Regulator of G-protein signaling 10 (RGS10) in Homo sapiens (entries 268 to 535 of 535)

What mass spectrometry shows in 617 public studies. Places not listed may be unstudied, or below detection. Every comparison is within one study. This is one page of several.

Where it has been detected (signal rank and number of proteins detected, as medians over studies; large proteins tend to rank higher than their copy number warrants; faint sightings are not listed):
ME-1 cells | #3200 of 5800 (1 study)
PLB-985 cells | #3200 of 5900 (1 study)
THP-1 cells (Homo sapiens with Semliki Forest virus) | #2900 of 4900 (1 study)
AC16 cells | #3400 of 6500 (2 studies, 3100 to 3700)
BT-20 cells | #2600 of 4000 (1 study)
fibroblasts | #3500 of 6800 (3 studies, 3200 to 3800)
OE33 cells | #2900 of 4600 (2 studies, 2200 to 3500)
urinary bladder | #2900 of 4600 (1 study)
MEL202 R625G-DEG cells | #3800 of 7900 (1 study)
A549 cells | #3600 of 7300 (18 studies, middle half 3200 to 3900)
colorectal tumor | #3800 of 8000 (2 studies, 3700 to 3900)
IGROV1 cells | #3100 of 5200 (1 study)
HaCaT cells | #3900 of 8400 (3 studies, 3700 to 4100)
transplanted colon organoids | #3500 of 6700 (1 study)
GSC456 glioblastoma stem cells | #3600 of 7000 (1 study)
Huh7 xenograft tumor (Homo sapiens with Mus musculus) | #2900 of 4400 (1 study)
Huh7 cells (Homo sapiens with Severe acute respiratory syndrome coronavirus 2) | #3300 of 5900 (2 studies, 1700 to 5000)
A2780 cells | #3800 of 7600 (2 studies, 3300 to 4200)
fibroblasts (Homo sapiens with human cytomegalovirus) | #3500 of 6600 (1 study)
1321N1 cells | #4500 of 11000 (1 study)
HEK293A cells | #2900 of 4400 (1 study)
peripheral blood AML blasts | #3300 of 5500 (1 study)
OKF6/TERT1 cells | #2800 of 4100 (1 study)
U2OS cells | #3800 of 7500 (6 studies, 3300 to 4300)
MOLM-13 cells | #3400 of 5800 (3 studies, 1100 to 3600)
NALM-6 cells | #4000 of 8100 (1 study)
TIG-3 cells | #3600 of 6700 (1 study)
SK-N-BE(2)-C cells | #3000 of 4700 (1 study)
LS180 cells | #4600 of 11000 (1 study)
MCF10A cells | #3800 of 7300 (4 studies, 2300 to 4500)
liver | #3900 of 7500 (2 studies, 3800 to 4000)
liver endothelial cells | #4100 of 8400 (1 study)
A375 cells | #3900 of 7400 (6 studies, 1500 to 4800)
keratinocytes | #3100 of 4600 (2 studies, 2800 to 3300)
NCI-H23 cells | #3300 of 5400 (2 studies, 1500 to 5200)
MM.1S cells | #3800 of 6900 (4 studies, 3000 to 4700)
ARPE-19 cells | #3700 of 6600 (2 studies, 3200 to 4100)
HaCaT cells (Homo sapiens with Human alphaherpesvirus 1) | #3700 of 6600 (1 study)
A549 cells (Homo sapiens with Influenza B virus) | #3300 of 5300 (1 study)
KYSE-270 cells | #4200 of 8300 (1 study)
KM12C cells | #3800 of 6800 (1 study)
293T cells (Homo sapiens with Severe acute respiratory syndrome coronavirus 2) | #4000 of 7600 (1 study)
jejunal mucosa | #3700 of 6400 (1 study)
ML-2 cells | #3500 of 5800 (1 study)
SIG-M5 cells | #3500 of 5800 (1 study)
mesangial cells | #3800 of 6800 (1 study)
SW1990 cells | #3900 of 7000 (1 study)
OPM-2 cells | #4200 of 8100 (1 study)
SK-N-SH cells (Homo sapiens with Severe acute respiratory syndrome coronavirus 2) | #3200 of 4600 (1 study)
293T cells | #4000 of 7600 (1 study)
A549-ACE2 cells (Homo sapiens with Severe acute respiratory syndrome coronavirus 2) | #3500 of 5700 (3 studies, 2700 to 4200)
bladder cancer cell lines | #3300 of 4900 (1 study)
colorectal cancer organoids | #3700 of 6300 (2 studies, 3600 to 3800)
lung endothelial cells | #4300 of 8500 (1 study)
liver metastasis | #4000 of 7000 (1 study)
NCI-H292 cells | #3700 of 6000 (1 study)
lentoid bodies | #4400 of 8700 (1 study)
HEK293T cells (Homo sapiens with Severe acute respiratory syndrome coronavirus 2) | #3400 of 5200 (1 study)
ovarian clear cell carcinoma cells | #3700 of 6100 (1 study)
melanoma | #3700 of 6100 (2 studies, 3100 to 4400)
U251 cells | #3900 of 6600 (2 studies, 3100 to 4700)
HAP1 cells | #4000 of 7100 (10 studies, middle half 2900 to 4700)
Caco-2 cells (Homo sapiens with Severe acute respiratory syndrome coronavirus 2) | #3800 of 6100 (2 studies, 2700 to 4900)
BT-474 cells | #3600 of 5600 (3 studies, 3000 to 5100)
skin organoid epidermis | #4100 of 7100 (1 study)
OV231 cells | #4100 of 7200 (1 study)
BT-549 cells | #4100 of 7000 (3 studies, 2900 to 4200)
pluripotent stem cells | #3700 of 5600 (1 study)
NCI-H1568 cells | #4100 of 7200 (1 study)
osteosarcoma cells | #4100 of 7100 (1 study)
EA.hy926 cells | #4400 of 7900 (2 studies, 4100 to 4600)
UM-UC-3 cells | #3600 of 5200 (1 study)
A-498 cells | #4300 of 7400 (1 study)
urothelial cells (Homo sapiens with BK polyomavirus) | #4300 of 7500 (1 study)
umbilical vein endothelial cells | #4000 of 6500 (1 study)
JJN-3 cells | #4600 of 8400 (1 study)
SW480 cells | #4400 of 7900 (5 studies, 1100 to 5300)
cardiac endothelial cells | #4600 of 8400 (1 study)
liver sinusoidal endothelial cells | #4100 of 6800 (1 study)
pancreas | #4000 of 6400 (2 studies, 3800 to 4300)
urothelial cells | #4400 of 7500 (1 study)
RS4;11 cells | #3900 of 5800 (1 study)
medulloblastoma | #4300 of 7200 (1 study)
HepG2 cells | #4500 of 8000 (4 studies, 2300 to 6400)
colorectal adenoma | #4000 of 6300 (2 studies, 3600 to 4500)
Panc 10.05 cells | #3800 of 5500 (1 study)
MCF7 and T47D cells | #4400 of 7400 (1 study)
NCI-H929 cells | #4700 of 8500 (1 study)
kidney endothelial cells | #4700 of 8500 (1 study)
brain endothelial cells | #4800 of 8500 (1 study)
renal proximal tubular epithelial cells (Homo sapiens with BK polyomavirus) | #4500 of 7500 (1 study)
esophagus | #4000 of 6000 (1 study)
cerebral cortex | #3900 of 5600 (1 study)
LNCaP AI cells | #4300 of 6700 (1 study)
choroid plexus organoids | #4100 of 6300 (1 study)
LNCaP cells | #4200 of 6600 (3 studies, 3900 to 4500)
renal proximal tubular epithelial cells | #4600 of 7500 (1 study)
LP-1 cells | #4700 of 8100 (1 study)
fibroblasts (Homo sapiens with Human betaherpesvirus 5) | #4400 of 6900 (1 study)
soleus muscle | #4000 of 5800 (1 study)
HFFF2 cells | #4300 of 6700 (1 study)
Flp-In T-REx 293 cells | #4800 of 8300 (1 study)
Huh7 cells | #4800 of 8200 (5 studies, 290 to 6500)
aortic endothelial cells | #5000 of 8600 (1 study)
HFFF2 cells (Homo sapiens with Human betaherpesvirus 5) | #4500 of 6800 (1 study)
Merkel cell carcinoma xenograft tumor (Homo sapiens with Mus musculus) | #5600 of 11000 (1 study)
jejunal enterocytes | #4200 of 6200 (1 study)
endothelial colony forming cells | #5000 of 8300 (1 study)
pancreatic neuroendocrine neoplasm | #4500 of 7000 (1 study)
DAOY cells | #4600 of 7000 (1 study)
MelJuSo cells | #4500 of 6700 (1 study)
SH-SY5Y cells | #5100 of 8400 (5 studies, 4400 to 6500)
osteoblasts | #4700 of 7100 (1 study)
induced pluripotent stem cells | #4900 of 7900 (2 studies, 4800 to 5000)
KM12SM cells | #4500 of 6700 (1 study)
U-87 MG cells | #4800 of 7400 (1 study)
blood outgrowth endothelial cells | #5100 of 8300 (1 study)
SW1463 cells | #5300 of 8600 (1 study)
SNU-423 cells | #4600 of 6600 (1 study)
Caco-2 cells | #4900 of 7400 (1 study)
colon organoids | #5100 of 7500 (1 study)
embryoid bodies | #5700 of 9000 (1 study)
SEM cells | #5500 of 8100 (1 study)
prefrontal cortex | #5700 of 8500 (1 study)
iPSC-derived cardiomyocytes | #6600 of 11000 (1 study)
kidney tubular epithelial cells | #6000 of 9200 (1 study)
embryonic stem cells | #6300 of 9300 (2 studies, 5900 to 6600)
iPSC-derived dopaminergic neurons | #6100 of 8800 (1 study)

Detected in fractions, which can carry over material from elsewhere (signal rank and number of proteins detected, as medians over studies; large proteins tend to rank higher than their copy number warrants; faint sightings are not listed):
blood, depleted of abundant proteins | #200 of 1100 (1 study)
MDA-MB-231 cells, cytosol | #650 of 4200 (1 study)
IMR-90 cells, insoluble fraction | #2100 of 7300 (1 study)

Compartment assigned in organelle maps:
cytosol | U2OS cells, NCI-H2009 cells, HEK293 cells, SGBS preadipocytes, iNeurons, CFBE41o- cells, A549 cells

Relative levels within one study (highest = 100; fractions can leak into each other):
haematopoietic and lymphoid cancer cell lines 100, thyroid cancer cells 54, pleura cancer cell lines 52, endometrium cancer cell lines 52, down to liver cancer cell lines 22
SK-BR-3 cells 100, HCC1569 cells 70, LCC2 cells 59, HCC1954 cells 52, down to HCC70 cells 40
HCC1143 cells 100, HCC1419 cells 62, HCC38 cells 40, MCF7 cells 37, down to T47D cells 31
HCC2157 cells 100, HCC1599 cells 87, MDA-MB-231 cells 65, MDA-MB-468 cells 58, down to MDA-MB-453 cells 35
foreskin fibroblasts 100, induced pluripotent stem cells 23, embryoid bodies 19
RKO cells 100, induced pluripotent stem cells 18, HT-29 cells 9
foreskin fibroblasts 100, embryoid bodies 40, embryonic stem cells 33
OCI-AML5 cells 100, KG-1a cells 99, Kasumi-1 cells 73, KG-1 cells 67, down to MM1 cells 11
SK-MEL-1 cells 100, G-361 cells 49, SH-4 cells 24, A375 cells 15, down to SK-MEL-3 cells 8
TALL-104 cells 100, DND-41 cells 84, CCRF-HSB-2 cells 68, MOLT-3 cells 64, down to COG-LL-394h cells 14
COR-L24 cells 100, KYSE-270 cells 32, SU.86.86 cells 5, TT cells 1
CAL-33 cells 100, Jurkat cells 99, HEK293T cells 65, SK-N-AS cells 12
HCT116 cells 100, RPE1 cells 86, HEK293T cells 30, U2OS cells 23
PH5CH hepatocytes 100, HLE cells 99, HuH-6 cells 56, HLF cells 49, down to HuH-1 cells 2
NCI-H1975 cells 100, A431 cells 63, Jurkat cells 59, BLM cells 53, down to NCI-H2030 cells 28
PANC-1 cells 100, MIA PaCa-2 cells 63, SW1990 cells 41, Panc 10.05 cells 34, down to HPAC cells 8
PH5CH cells 100, HLE cells 100, PH5CH-LTm cells 89, PH5CM-LTb1 cells 75, down to HuH-1 cells 2
OVSAHO cells 100, ES-2 cells 66, IGROV1 cells 56, NIH:OVCAR-3 cells 40, down to CaOV3 cells 6
fractions of neural stem cells: cytosol 100, whole 84, nucleus 44

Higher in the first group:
dBET6-resistant vs parental, in human A1847 ovarian cancer cells: 1.7× (n=4)
influenza A virus infection (18 h) vs mock, in human A549 cells: 2.6× (n=3)
EBV infection (4 days) vs uninfected, in primary B cells isolated from human peripheral blood and cultured: 1.8× (n=3)
EBV infection (7 days) vs uninfected, in primary B cells isolated from human peripheral blood and cultured: 2.2× (n=3)
EBV infection (14 days) vs uninfected, in primary B cells isolated from human peripheral blood and cultured: 2.2× (n=3)
EBV infection (28 days) vs uninfected, in primary B cells isolated from human peripheral blood and cultured: 1.7× (n=3)
activated platelet-rich plasma vs platelet-poor plasma, in blood plasma fractions of elderly patients after depletion of abundant proteins: 3.5× (n=32)
SARS-CoV-2 infection (24 h) vs mock, in human Calu-3 cells: 1.4× (n=3)
subarachnoid hemorrhage vs control, in cerebrospinal fluid from human patients: 3.4× (n=4)
5 µM FRB44 vs untreated, in patient-derived GNS166 glioma stem cells cultured as adherent neural stem cell cultures: 1.8× (n=4)
5 µM FRB56 vs untreated, in patient-derived GNS166 glioma stem cells cultured as adherent neural stem cell cultures: 1.8× (n=4)
AAV5 triple transfection (72 h) vs mock transfection, in human FreeStyle 293-F (HEK293) suspension cells: 1.7× (n=3)
MRPS27 knockout vs wild type, in human HEK293 cells: 1.8× (n=4)
MRPS31 knockout vs wild type, in human HEK293 cells: 1.8× (n=4)
NDUFB10 knockout vs wild type, in human HEK293T cells: 1.6× (n=3)
14 days on 3D PDMS scaffolds vs day 0, in CD34-positive hematopoietic stem cells from mobilized peripheral blood of healthy donors, expanded in vitro: 2.1× (n=4)
PNPLA3-I148M vs wild-type PNPLA3, both treated with oleic acid for 16 h, in human Hep3B hepatoma cells with endogenous PNPLA3 (HiBiT-tagged): 1.4× (n=8)
NCGC-6782 (1 µM, 24 h) vs DMSO, in human HT-1080 cells: 1.6× (n=4)
Ngn2-induced neurons (18 days) vs hiPSCs, in human hiPSC-derived Ngn2-induced neurons vs human hiPSCs: 16× (n=2)
day 2 vs day 0 of neuronal differentiation, in H9 human embryonic stem cells differentiating into induced neurons by NGN2 induction: 1.9× (n=2)
day 4 vs day 0 of neuronal differentiation, in H9 human embryonic stem cells differentiating into induced neurons by NGN2 induction: 1.9× (n=2)
day 6 vs day 0 of neuronal differentiation, in H9 human embryonic stem cells differentiating into induced neurons by NGN2 induction: 4.3× (n=2)
day 8 vs day 0 of neuronal differentiation, in H9 human embryonic stem cells differentiating into induced neurons by NGN2 induction: 14× (n=2); this study has 2 more such comparisons
9 days of differentiation vs undifferentiated iPSCs, in human iPSC-derived NGN2-induced glial-free excitatory neurons (igNeurons) differentiated from iPSCs: 21× (n=3)
day 40 neurons vs undifferentiated iPSCs, in human iPSC-derived NGN2-induced glial-free excitatory neurons (igNeurons) differentiated from iPSCs: 3.7× (n=3)
day 7 of neuronal induction vs undifferentiated iPSCs, in human iPSC-derived cells carrying doxycycline-inducible NGN2, cultured feeder-free: 7.1× (n=3)
day 14 of neuronal induction vs undifferentiated iPSCs, in human iPSC-derived cells carrying doxycycline-inducible NGN2, cultured feeder-free: 3.7× (n=3)
day 17 of differentiation vs day 0, in human induced pluripotent stem cells differentiated into keratinocytes in culture: 2.9× (n=5)
day 3 of neuronal differentiation vs undifferentiated iPSCs, in human KOLF2.1J iPSCs differentiated into neurons in culture: 8.5× (n=5)
day 7 of neuronal differentiation vs undifferentiated iPSCs, in human KOLF2.1J iPSCs differentiated into neurons in culture: 12× (n=5)
day 10 of neuronal differentiation vs undifferentiated iPSCs, in human KOLF2.1J iPSCs differentiated into neurons in culture: 15× (n=5)
day 14 of neuronal differentiation vs undifferentiated iPSCs, in human KOLF2.1J iPSCs differentiated into neurons in culture: 9.2× (n=5); this study has 2 more such comparisons
day 3 vs day 0 of doxycycline-induced NGN3 differentiation, in human NGN3-inducible iPSC-derived neurons (NGN3m line) differentiated in culture: 8.9× (n=3)
day 5 vs day 0 of doxycycline-induced NGN3 differentiation, in human NGN3-inducible iPSC-derived neurons (NGN3m line) differentiated in culture: 19× (n=3)
day 5 vs day 3 of doxycycline-induced NGN3 differentiation, in human NGN3-inducible iPSC-derived neurons (NGN3m line) differentiated in culture: 2× (n=3)
day 4 of differentiation vs day 0 iPSCs, in human Ff-I01 iPSCs differentiated into hepatocyte-like cells in 2D culture: 2.2× (n=2)
lymphocyte-rich hepatocellular carcinoma vs adjacent normal tissue, in formalin-fixed paraffin-embedded liver tissue from patients with hepatocellular carcinoma: 4.9× (n=13)
MDA-MB-231 triple-negative breast cancer cells vs non-tumorigenic MCF-10A cells, in human MDA-MB-231 breast cancer cells vs human MCF-10A breast epithelial cells: 6.6× (n=9)
RMC-7977 (168 h) vs DMSO, in human PANC-1 pancreatic cancer cells: 1.7× (n=3)
5 uM brequinar (7 days) vs DMSO, in human PaTu-8902 pancreatic cancer cells: 1.8× (n=3)
doxycycline-induced EWSR1-FLI1 knockdown vs untreated, in human RD-ES Ewing sarcoma cells with doxycycline-inducible EWSR1-FLI1 shRNA: 2.2× (n=3)
enlarged cells vs contact-inhibited cells, both in palbociclib for 6 days, in human RPE1 cells arrested in G1 with palbociclib: 1.4× (n=3)
10 µM TBBPA vs DMSO (8 days), in in vitro differentiated human SGBS adipocytes: 1.6× (n=4)
500 nM decitabine vs untreated, in human SKOV3-IP1 ovarian cancer cells: 1.7× (n=3)
BAP1 overexpression vs control, after syncytiotrophoblast differentiation, in syncytiotrophoblasts differentiated in culture from human trophoblast stem cells: 1.9× (n=3)
temozolomide for 6 days vs untreated, in human U251 glioblastoma cells under continuous temozolomide treatment: 1.7× (n=5)
reconditioning with whole blood vs decellularized, in tissue-engineered human veins: 3× (n=15)

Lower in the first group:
22Rv1 prostate cancer cells vs benign RWPE-1 cells, both in MEM, in human 22Rv1 prostate cancer cells vs human RWPE-1 benign prostate epithelial cells: 3.6× (n=3)
RTCB knockout vs non-targeting control, both pre-treated with interferon alpha, in human A549 lung adenocarcinoma cells pre-treated with interferon alpha: 2× (n=4)
adrenocortical tumour vs normal adrenal tissue, in adrenal gland tissue from children: 1.9× (n=32)
doxycycline-induced EWSR1-FLI1 knockdown vs untreated, in human CHLA-10 Ewing sarcoma cells with doxycycline-inducible EWSR1-FLI1 shRNA: 1.7× (n=3)
96 h after BCR stimulation vs before stimulation, in primary chronic lymphocytic leukemia B cells from peripheral blood of patients, cultured ex vivo: 1.9× (n=6)
colorectal cancer tumor vs adjacent normal tissue, in colon tissue from colorectal cancer patients: 1.5× (n=45)
STM METTL3 inhibitor vs DMSO, in cultured human cells: 1.7× (n=4)
conversion into adipocyte-like cells vs non-converted fibroblasts, in normal human dermal fibroblasts cultured in vitro: 5.1× (n=6)
gefitinib-resistant HCC827/GR vs parental HCC827, in human HCC827 lung adenocarcinoma cells: 2.8× (n=3)
CSC-enriched spheroids in serum-free 3D culture vs adherent parental cells in serum-containing medium, in human HCT116 colorectal cancer cells: 2.1× (n=3)
chronic heat stress 39 °C for 1 day vs 37 °C, wild type, in human HEK293T cells: 1.5× (n=3)
Torin2 (24 h) vs DMSO, in human HMC3 microglial cells: 1.9× (n=3)
PSTK knockout vs wild type, both treated with BSO, in human HT-1080 cells: 2× (n=5)
day 7 vs day 0 of differentiation, in human imBMEP-A immortalized bone marrow erythroid progenitor cells: 3.4× (n=8)
FAM134A/B/C, TEX264 and CCPG1 quintuple knockout vs wild type, in day-12 induced neurons derived from human H9 embryonic stem cells: 1.3× (n=3)
ATG12 knockout vs wild type, in day-12 induced neurons derived from human H9 embryonic stem cells: 1.5× (n=3)
day 15 vs day 9 of differentiation, in human iPSC-derived NGN2-induced glial-free excitatory neurons (igNeurons) differentiated from iPSCs: 2× (n=3)
iPSC 201B7 vs parental dermal fibroblasts, in human induced pluripotent stem cells 201B7 vs human dermal fibroblasts HDF1388 in culture: 3.4× (n=3)
day 21 of differentiation vs day 0 iPSCs, in human Ff-I01 iPSCs differentiated into hepatocyte-like cells in 2D culture: 3.6× (n=3)
chronic BRAF-inhibitor resistant vs parental, both DMSO-treated, in human K029A melanoma cells: 4.3× (n=3)
differentiation day 1 (24 h) vs proliferating myoblasts (day -1), in immortalized human KM155C25 skeletal muscle satellite cells: 1.3× (n=3)
differentiation day 2 (48 h) vs proliferating myoblasts (day -1), in immortalized human KM155C25 skeletal muscle satellite cells: 1.6× (n=3)
differentiation day 3 (72 h) vs proliferating myoblasts (day -1), in immortalized human KM155C25 skeletal muscle satellite cells: 2× (n=3)
differentiation day 4 (96 h) vs proliferating myoblasts (day -1), in immortalized human KM155C25 skeletal muscle satellite cells: 2.2× (n=3)
LNCaP prostate cancer cells vs benign RWPE-1 cells, both in MEM, in human LNCaP prostate cancer cells vs human RWPE-1 benign prostate epithelial cells: 2.5× (n=3)
co-culture with neural progenitor cells vs spheroids alone, in human MCF-7 breast cancer cells FACS-sorted from 3D spheroids: 1.6× (n=4)
long-term estrogen deprivation vs parental regular medium, in human MCF7 breast cancer cells: 1.8× (n=3)
palbociclib (7 days) vs DMSO, in serum-containing medium, in human MDA-MB-231 breast cancer cells: 1.7× (n=2)
palbociclib (7 days) vs DMSO, serum-free medium for the last 24 h, in human MDA-MB-231 breast cancer cells: 1.6× (n=3)
radioresistant vs parental (radiosensitive), in human MDA-MB-231 triple-negative breast cancer cells: 1.9× (n=3)
100 nM crenolanib vs DMSO control, in human MOLM-14 acute myeloid leukemia cells: 1.7× (n=3)
500 nM brequinar (7 days) vs DMSO, in human PaTu-8902 pancreatic cancer cells: 1.3× (n=3)
day 3 vs day 0 of neuronal induction, 2D culture, in human ReNcell neural stem cells differentiated into neurons: 2.3× (n=2)
day 8 vs day 0 of neuronal induction, 2D culture, in human ReNcell neural stem cells differentiated into neurons: 4.2× (n=2)
day 18 vs day 0 of neuronal induction, 2D culture, in human ReNcell neural stem cells differentiated into neurons: 5.2× (n=2)
day 3 vs day 0 of neuronal induction, 3D culture, in human ReNcell neural stem cells differentiated into neurons: 2.4× (n=2); this study has 2 more such comparisons
rosiglitazone vs DMSO (8 days), in in vitro differentiated human SGBS adipocytes: 1.6× (n=3)
10 µM TBBPS vs DMSO (8 days), in in vitro differentiated human SGBS adipocytes: 1.6× (n=4)
10 µM TCBPS vs DMSO (8 days), in in vitro differentiated human SGBS adipocytes: 1.7× (n=4)
differentiation for 10 days vs undifferentiated, wild type, in human SH-SY5Y neuroblastoma cells: 1.7× (n=3)
hypoxia vs normoxia, both at pH 6.4, in human SW1222 colorectal cancer cells: 1.6× (n=3)
SW620 vs SW480 cells, in human SW620 colorectal adenocarcinoma cells vs human SW480 colorectal adenocarcinoma cells: 1.6× (n=3)
chronic vs acute stimulation at day 8, in in vitro stimulated primary human T cells: 1.9× (n=3)
Semliki Forest virus infection vs mock, in human THP-1 cells: 1.7× (n=4)
MVA infection (12 h) vs mock-infected (12 h), in PMA-differentiated human THP-1 macrophages: 1.3× (n=2)

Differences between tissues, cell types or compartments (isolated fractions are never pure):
MAIT cells vs non-MAIT CD3+ T cells, in FACS-sorted T cell populations from peripheral blood of healthy adult volunteers: 4× lower (n=3)
MAIT cells vs non-MAIT CD8+ T cells, in FACS-sorted T cell populations from peripheral blood of healthy adult volunteers: 2.8× lower (n=3)
nucleus vs cytosol, resting cells, in Homo sapiens CD4+ T cells: 5.1× lower (n=3)
membrane/organelle fraction vs cytosol, resting cells, in Homo sapiens CD4+ T cells: 3.3× lower (n=3)
fibroblasts vs iPSCs, in Homo sapiens: 4.4× higher (n=3)
foreskin fibroblasts vs H9 embryonic stem cells, in Homo sapiens: 3× higher (n=3)
immortalized HCMEC/D3 cells vs primary HBMVEC, in Homo sapiens: 3.4× higher (n=3)
HepG2 cells vs PH5CH hepatocytes, in Homo sapiens: 7.6× lower (n=3)
hiPS cells vs HEK293 cells, both carrying inducible KRAB-dCas9, in Homo sapiens: 3.2× lower (n=3)
KURAMOCHI vs OVSAHO cells, in Homo sapiens: 14× lower (n=6)
monocytes vs CD8+ T cells, in Homo sapiens: 4.8× lower (n=4)
nucleus vs cytosol, in human neural stem cells: 2.3× lower (n=4)
PC3 vs 22RV1 cells, both vehicle controls in full medium, in Homo sapiens: 5.2× higher (n=2)
regulatory T cells vs conventional CD4+ T cells, in Homo sapiens: 1.8× lower (n=3)
RKO cells vs iPSCs, in Homo sapiens: 5.5× higher (n=3)

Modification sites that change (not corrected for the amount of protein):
K154 acetylation (O43665): HDAC3 knockout with catalytically inactive HDAC3 vs wild type, in human HAP1 cells: 1.5× lower (n=3)
S10 phosphorylation (O43665): activation for 6 h vs unstimulated, in human Jurkat T cells: 2.7× higher (n=3)
S10 phosphorylation (O43665): activation for 18 h vs unstimulated, in human Jurkat T cells: 2.4× higher (n=3)
S16 phosphorylation (O43665): 10% serum (10 min) vs untreated, in human BT-474 cells: 100× higher (n=4)
S16 phosphorylation (O43665): 10% serum (10 min) vs untreated, in human cardiac myocytes (HCM) in culture: 57× higher (n=4)
S16 phosphorylation (O43665): 10% serum (10 min) vs untreated, in human DLD-1 cells: 19× higher (n=4)
S16 phosphorylation (O43665): 10% serum (10 min) vs untreated, in human HaCaT cells: 33× higher (n=4)
S16 phosphorylation (O43665): 10% serum (10 min) vs untreated, in human ML-1 cells: 7.8× higher (n=4)
S16 phosphorylation (O43665): cisplatin for 24 h vs untreated, V5 control cells, in human OVCAR5 ovarian cancer cells: 3.1× higher (n=4)
S41 phosphorylation (O43665): 10% serum (10 min) vs untreated, in human cardiac myocytes (HCM) in culture: 3.9× lower (n=4)